# CG7970, isoform A (CG7970) in Drosophila melanogaster [Q9W0B2]

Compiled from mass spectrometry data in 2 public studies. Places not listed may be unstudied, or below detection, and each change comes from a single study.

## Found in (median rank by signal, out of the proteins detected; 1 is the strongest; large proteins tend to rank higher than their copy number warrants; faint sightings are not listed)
* S2R+ cells  rank 2000 of 4200 (1 study)

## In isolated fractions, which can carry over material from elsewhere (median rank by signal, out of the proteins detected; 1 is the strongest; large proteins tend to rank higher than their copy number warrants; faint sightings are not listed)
* S2 cells, lipid droplets  rank 890 of 4100 (1 study)

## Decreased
* Fl(2)d knockdown vs lacZ control knockdown, in Drosophila S2R+ cells: 1.8× (n=4)